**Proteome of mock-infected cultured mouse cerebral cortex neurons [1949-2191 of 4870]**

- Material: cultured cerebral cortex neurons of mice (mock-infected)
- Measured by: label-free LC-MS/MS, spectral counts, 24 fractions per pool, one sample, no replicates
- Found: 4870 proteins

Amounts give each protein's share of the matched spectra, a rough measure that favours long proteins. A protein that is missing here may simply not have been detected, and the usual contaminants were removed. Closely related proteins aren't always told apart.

| gene name | protein name | share (ppm) |
| --- | --- | --- |
| Lyar | Cell growth-regulating nucleolar protein | 120 |
| Safb2 | Scaffold attachment factor B2 | 120 |
| Mrps27 | Small ribosomal subunit protein mS27 | 120 |
| Scrib | Protein scribble homolog | 120 |
| Tsc22d1 | TSC22 domain family protein 1 | 120 |
| Gatd3 | Glutamine amidotransferase-like class 1 domain-containing protein 3, mitochondrial | 120 |
| Sv2a | Synaptic vesicle glycoprotein 2A | 120 |
| Wdr26 | WD repeat-containing protein 26 | 120 |
| Sh3pxd2b | SH3 and PX domain-containing protein 2B | 120 |
| Osbpl6 | Oxysterol-binding protein-related protein 6 | 120 |
| Mrpl46 | Large ribosomal subunit protein mL46 | 120 |
| Kpna3 | Importin subunit alpha-4 | 120 |
| Rpap3 | RNA polymerase II-associated protein 3 | 120 |
| Ppil1 | Peptidyl-prolyl cis-trans isomerase-like 1 | 120 |
| Avl9 | Late secretory pathway protein AVL9 homolog | 120 |
| Asap2 | Arf-GAP with SH3 domain, ANK repeat and PH domain-containing protein 2 | 120 |
| Pqbp1 | Polyglutamine-binding protein 1 | 120 |
| Vps8 | Vacuolar protein sorting-associated protein 8 homolog | 120 |
| Tenm2 | Teneurin-2 | 120 |
| Aip | AH receptor-interacting protein | 120 |
| Pde12 | 2',5'-phosphodiesterase 12 | 120 |
| Pdxk | Pyridoxal kinase | 120 |
| Sh3kbp1 | SH3 domain-containing kinase-binding protein 1 | 120 |
| Chd8 | Chromodomain-helicase-DNA-binding protein 8 | 120 |
| Atl2 | Atlastin-2 | 120 |
| Agfg1 | Arf-GAP domain and FG repeat-containing protein 1 | 120 |
| Mllt11 | Protein AF1q | 120 |
| Pfdn6 | Prefoldin subunit 6 | 120 |
| Ndufs8 | NADH dehydrogenase [ubiquinone] iron-sulfur protein 8, mitochondrial | 120 |
| Usp48 | Ubiquitin carboxyl-terminal hydrolase 48 | 110 |
| Acadm | Medium-chain specific acyl-CoA dehydrogenase, mitochondrial | 110 |
| Sh3glb2 | Endophilin-B2 | 110 |
| Pdlim5 | PDZ and LIM domain protein 5 | 110 |
| Ntm | Neurotrimin | 110 |
| Ndufa13 | NADH dehydrogenase [ubiquinone] 1 alpha subcomplex subunit 13 | 110 |
| Homer1 | Homer protein homolog 1 | 110 |
| Pik3r1 | Phosphatidylinositol 3-kinase regulatory subunit alpha | 110 |
| Pcca | Propionyl-CoA carboxylase alpha chain, mitochondrial | 110 |
| Tab1 | TGF-beta-activated kinase 1 and MAP3K7-binding protein 1 | 110 |
| Nptn | Neuroplastin | 110 |
| Rpa3 | Replication protein A 14 kDa subunit | 110 |
| Nemf | Ribosome quality control complex subunit NEMF | 110 |
| Ubxn1 | UBX domain-containing protein 1 | 110 |
| Bpnt2 | Golgi-resident adenosine 3',5'-bisphosphate 3'-phosphatase | 110 |
| Rab6b | Ras-related protein Rab-6B | 110 |
| Sh3bgrl3 | SH3 domain-binding glutamic acid-rich-like protein 3 | 110 |
| Fth1 | Ferritin heavy chain | 110 |
| Mrps22 | Small ribosomal subunit protein mS22 | 110 |
| Hsd17b12 | Very-long-chain 3-oxoacyl-CoA reductase | 110 |
| Parn | Poly(A)-specific ribonuclease PARN | 110 |
| Papola | Poly(A) polymerase alpha | 110 |
| Aspscr1 | Tether containing UBX domain for GLUT4 | 110 |
| Bag1 | BAG family molecular chaperone regulator 1 | 110 |
| Suclg1 | Succinate--CoA ligase [ADP/GDP-forming] subunit alpha, mitochondrial | 110 |
| Brd4 | Bromodomain-containing protein 4 | 110 |
| Osbpl1a | Oxysterol-binding protein-related protein 1 | 110 |
| Mcmbp | Mini-chromosome maintenance complex-binding protein | 110 |
| Satb2 | DNA-binding protein SATB2 | 110 |
| Ssbp1 | Single-stranded DNA-binding protein, mitochondrial | 110 |
| Inpp1 | Inositol polyphosphate 1-phosphatase | 110 |
| Hat1 | Histone acetyltransferase type B catalytic subunit | 110 |
| Enc1 | Ectoderm-neural cortex protein 1 | 110 |
| Syne1 | Nesprin-1 | 110 |
| Fyn | Tyrosine-protein kinase Fyn | 110 |
| Nisch | Nischarin | 110 |
| Psme4 | Proteasome activator complex subunit 4 | 110 |
| Pnpla8 | Calcium-independent phospholipase A2-gamma | 110 |
| Rpl35 | Large ribosomal subunit protein uL29 | 110 |
| Pom121 | Nuclear envelope pore membrane protein POM 121 | 110 |
| Xrcc5 | X-ray repair cross-complementing protein 5 | 110 |
| Hectd3 | E3 ubiquitin-protein ligase HECTD3 | 110 |
| Ate1 | Arginyl-tRNA--protein transferase 1 | 110 |
| Snx3 | Sorting nexin-3 | 110 |
| Dnajc9 | DnaJ homolog subfamily C member 9 | 110 |
| Mipep | Mitochondrial intermediate peptidase | 110 |
| Timm44 | Mitochondrial import inner membrane translocase subunit TIM44 | 110 |
| Sec13 | Protein SEC13 homolog | 110 |
| Rabggta | Geranylgeranyl transferase type-2 subunit alpha | 110 |
| Tomm22 | Mitochondrial import receptor subunit TOM22 homolog | 110 |
| CALM_MOUSE | Calmodulin | 110 |
| Usp11 | Ubiquitin carboxyl-terminal hydrolase 11 | 110 |
| Rps26 | Small ribosomal subunit protein eS26 | 110 |
| Ntrk2 | BDNF/NT-3 growth factors receptor | 110 |
| Rpl35a | Large ribosomal subunit protein eL33 | 110 |
| Lsm2 | U6 snRNA-associated Sm-like protein LSm2 | 110 |
| Tfip11 | Tuftelin-interacting protein 11 | 110 |
| Abcb7 | Iron-sulfur clusters transporter ABCB7, mitochondrial | 110 |
| Emd | Emerin | 110 |
| Sorbs1 | Sorbin and SH3 domain-containing protein 1 | 110 |
| Acp1 | Low molecular weight phosphotyrosine protein phosphatase | 110 |
| Smap2 | Stromal membrane-associated protein 2 | 110 |
| Pitpnm1 | Membrane-associated phosphatidylinositol transfer protein 1 | 110 |
| Ccdc93 | Coiled-coil domain-containing protein 93 | 110 |
| Mrps31 | Small ribosomal subunit protein mS31 | 110 |
| Crkl | Crk-like protein | 110 |
| Pdcd5 | Programmed cell death protein 5 | 110 |
| Abi1 | Abl interactor 1 | 110 |
| Mtx1 | Metaxin-1 | 110 |
| Atg2b | Autophagy-related protein 2 homolog B | 110 |
| Scaf8 | SR-related and CTD-associated factor 8 | 110 |
| Rbsn | Rabenosyn-5 | 110 |
| Las1l | Ribosomal biogenesis protein LAS1L | 110 |
| Atp5mf | ATP synthase F(0) complex subunit f, mitochondrial | 110 |
| Acss1 | Acetyl-coenzyme A synthetase 2-like, mitochondrial | 110 |
| Cfdp1 | Craniofacial development protein 1 | 110 |
| Adk | Adenosine kinase | 110 |
| Gnl1 | Guanine nucleotide-binding protein-like 1 | 110 |
| Ccdc6 | Coiled-coil domain-containing protein 6 | 110 |
| Kif11 | Kinesin-like protein KIF11 | 110 |
| Nsd3 | Histone-lysine N-methyltransferase NSD3 | 110 |
| Ndufa7 | NADH dehydrogenase [ubiquinone] 1 alpha subcomplex subunit 7 | 110 |
| Arhgap23 | Rho GTPase-activating protein 23 | 110 |
| Etfdh | Electron transfer flavoprotein-ubiquinone oxidoreductase, mitochondrial | 110 |
| Cdc42bpa | Serine/threonine-protein kinase MRCK alpha | 110 |
| Tbl1xr1 | F-box-like/WD repeat-containing protein TBL1XR1 | 110 |
| Pwp1 | Periodic tryptophan protein 1 homolog | 110 |
| Maged1 | Melanoma-associated antigen D1 | 110 |
| Celf4 | CUGBP Elav-like family member 4 | 110 |
| Tdrd3 | Tudor domain-containing protein 3 | 110 |
| Gnl3 | Guanine nucleotide-binding protein-like 3 | 110 |
| Pold1 | DNA polymerase delta catalytic subunit | 110 |
| Mdc1 | Mediator of DNA damage checkpoint protein 1 | 110 |
| Vps16 | Vacuolar protein sorting-associated protein 16 homolog | 110 |
| Tecpr1 | Tectonin beta-propeller repeat-containing protein 1 | 110 |
| Cdkn1b | Cyclin-dependent kinase inhibitor 1B | 110 |
| Emc8 | ER membrane protein complex subunit 8 | 110 |
| Rab5b | Ras-related protein Rab-5B | 110 |
| Emc2 | ER membrane protein complex subunit 2 | 110 |
| Tsfm | Elongation factor Ts, mitochondrial | 110 |
| Neo1 | Neogenin | 110 |
| Map2k4 | Dual specificity mitogen-activated protein kinase kinase 4 | 110 |
| Bsn | Protein bassoon | 110 |
| Ccdc88c | Protein Daple | 110 |
| Atm | Serine-protein kinase ATM | 110 |
| Wtap | Pre-mRNA-splicing regulator WTAP | 110 |
| Rab11a/Rab11b | Ras-related protein Rab-11A | 110 |
| Grsf1 | G-rich sequence factor 1 | 110 |
| Nsd1 | Histone-lysine N-methyltransferase, H3 lysine-36 specific | 110 |
| Atrn | Attractin | 110 |
| Ppp6r1 | Serine/threonine-protein phosphatase 6 regulatory subunit 1 | 110 |
| Thoc1 | THO complex subunit 1 | 110 |
| Naxe | NAD(P)H-hydrate epimerase | 110 |
| Ephb2 | Ephrin type-B receptor 2 | 110 |
| Cfap36 | Cilia- and flagella-associated protein 36 | 110 |
| Nefl | Neurofilament light polypeptide | 110 |
| Nkrf | NF-kappa-B-repressing factor | 110 |
| Edil3 | EGF-like repeat and discoidin I-like domain-containing protein 3 | 110 |
| Nenf | Neudesin | 110 |
| Hmgcr | 3-hydroxy-3-methylglutaryl-coenzyme A reductase | 110 |
| Mrps7 | Small ribosomal subunit protein uS7m | 110 |
| Rims1 | Regulating synaptic membrane exocytosis protein 1 | 110 |
| Nmt2 | Glycylpeptide N-tetradecanoyltransferase 2 | 110 |
| Plec | Plectin | 110 |
| Anxa7 | Annexin A7 | 110 |
| Ap3b1 | AP-3 complex subunit beta-1 | 110 |
| Crot | Peroxisomal carnitine O-octanoyltransferase | 100 |
| Map2k1/Map2k2 | Dual specificity mitogen-activated protein kinase kinase 1 | 100 |
| Cog3 | Conserved oligomeric Golgi complex subunit 3 | 100 |
| Nav3 | Neuron navigator 3 | 100 |
| Slc27a1 | Long-chain fatty acid transport protein 1 | 100 |
| Cdk5 | Cyclin-dependent kinase 5 | 100 |
| Mmut | Methylmalonyl-CoA mutase, mitochondrial | 100 |
| Senp3 | Sentrin-specific protease 3 | 100 |
| Ncstn | Nicastrin | 100 |
| Aldh3a2 | Aldehyde dehydrogenase family 3 member A2 | 100 |
| Stk4 | Serine/threonine-protein kinase 4 | 100 |
| Stt3a | Dolichyl-diphosphooligosaccharide--protein glycosyltransferase subunit STT3A | 100 |
| Mfn2 | Mitofusin-2 | 100 |
| Pcyt1b | Choline-phosphate cytidylyltransferase B | 100 |
| Eci2 | Enoyl-CoA delta isomerase 2 | 100 |
| Pin4 | Peptidyl-prolyl cis-trans isomerase NIMA-interacting 4 | 100 |
| Ugdh | UDP-glucose 6-dehydrogenase | 100 |
| Wdr77 | Methylosome protein WDR77 | 100 |
| Ints4 | Integrator complex subunit 4 | 100 |
| Gpm6b | Neuronal membrane glycoprotein M6-b | 100 |
| Scamp1 | Secretory carrier-associated membrane protein 1 | 100 |
| Abcf3 | ATP-binding cassette sub-family F member 3 | 100 |
| Psph | Phosphoserine phosphatase | 100 |
| Vps36 | Vacuolar protein-sorting-associated protein 36 | 100 |
| Ndufa4 | Cytochrome c oxidase subunit NDUFA4 | 100 |
| Fam136a | Protein FAM136A | 100 |
| Nrcam | Neuronal cell adhesion molecule | 100 |
| Rnf213 | E3 ubiquitin-protein ligase RNF213 | 100 |
| Ubr1 | E3 ubiquitin-protein ligase UBR1 | 100 |
| Mrrf | Ribosome-recycling factor, mitochondrial | 100 |
| Pycr1 | Pyrroline-5-carboxylate reductase 1, mitochondrial | 100 |
| Exog | Nuclease EXOG, mitochondrial | 100 |
| Asrgl1 | Isoaspartyl peptidase/L-asparaginase | 100 |
| Kcmf1 | E3 ubiquitin-protein ligase KCMF1 | 100 |
| Scai | Protein SCAI | 100 |
| Brd7 | Bromodomain-containing protein 7 | 100 |
| Cc2d1a | Coiled-coil and C2 domain-containing protein 1A | 100 |
| Epha5 | Ephrin type-A receptor 5 | 100 |
| Ctr9 | RNA polymerase-associated protein CTR9 homolog | 100 |
| Tm9sf2 | Transmembrane 9 superfamily member 2 | 100 |
| Sf3b4 | Splicing factor 3B subunit 4 | 100 |
| Stk24 | Serine/threonine-protein kinase 24 | 100 |
| Csnk2a2 | Casein kinase II subunit alpha' | 100 |
| Pitpnb | Phosphatidylinositol transfer protein beta isoform | 100 |
| Eefsec | Selenocysteine-specific elongation factor | 100 |
| Anapc2 | Anaphase-promoting complex subunit 2 | 100 |
| Cwc27 | Spliceosome-associated protein CWC27 homolog | 100 |
| Gna13 | Guanine nucleotide-binding protein subunit alpha-13 | 100 |
| Stx8 | Syntaxin-8 | 100 |
| Ahsa2 | Activator of 90 kDa heat shock protein ATPase homolog 2 | 100 |
| Slk | STE20-like serine/threonine-protein kinase | 100 |
| Rbbp9 | Serine hydrolase RBBP9 | 100 |
| Lima1 | LIM domain and actin-binding protein 1 | 100 |
| Atg16l1 | Autophagy-related protein 16-1 | 100 |
| Lamtor1 | Ragulator complex protein LAMTOR1 | 100 |
| Ankrd44 | Serine/threonine-protein phosphatase 6 regulatory ankyrin repeat subunit B | 100 |
| Mtmr3 | Phosphatidylinositol-3,5-bisphosphate 3-phosphatase MTMR3 | 100 |
| Atp13a1 | Endoplasmic reticulum transmembrane helix translocase | 100 |
| Tcaf1 | TRPM8 channel-associated factor 1 | 100 |
| Pcyt1a | Choline-phosphate cytidylyltransferase A | 100 |
| Mlf2 | Myeloid leukemia factor 2 | 100 |
| Elmo2 | Engulfment and cell motility protein 2 | 100 |
| Tmed4 | Transmembrane emp24 domain-containing protein 4 | 100 |
| Baiap2 | BAR/IMD domain-containing adapter protein 2 | 100 |
| Fbll1 | RNA 2'-O-methyltransferase FBLL1 | 100 |
| Adrm1 | Proteasomal ubiquitin receptor ADRM1 | 100 |
| Aldh9a1 | 4-trimethylaminobutyraldehyde dehydrogenase | 100 |
| Ppp2r5c | Serine/threonine-protein phosphatase 2A 56 kDa regulatory subunit gamma isoform | 100 |
| Mios | GATOR2 complex protein MIOS | 100 |
| Agap3 | Arf-GAP with GTPase, ANK repeat and PH domain-containing protein 3 | 99 |
| Kif4 | Chromosome-associated kinesin KIF4 | 99 |
| Smad4 | Mothers against decapentaplegic homolog 4 | 99 |
| Rap1b | Ras-related protein Rap-1b | 99 |
| Srrm1 | Serine/arginine repetitive matrix protein 1 | 99 |
| Sorbs2 | Sorbin and SH3 domain-containing protein 2 | 99 |
| Wrnip1 | ATPase WRNIP1 | 99 |
| Ptprd | Receptor-type tyrosine-protein phosphatase delta | 99 |
| Gmppb | Mannose-1-phosphate guanylyltransferase catalytic subunit beta | 99 |
| Gtf2e2 | General transcription factor IIE subunit 2 | 99 |
| Zc3h15 | Zinc finger CCCH domain-containing protein 15 | 99 |
| Rab12 | Ras-related protein Rab-12 | 99 |
| Pum3 | Pumilio homolog 3 | 99 |
| Pdcl | Phosducin-like protein | 99 |
| Ptges2 | Prostaglandin E synthase 2 | 99 |
| Ube2i | SUMO-conjugating enzyme UBC9 | 99 |
| Ep300 | Histone acetyltransferase p300 | 99 |
| Cog5 | Conserved oligomeric Golgi complex subunit 5 | 99 |
| Vps33b | Vacuolar protein sorting-associated protein 33B | 99 |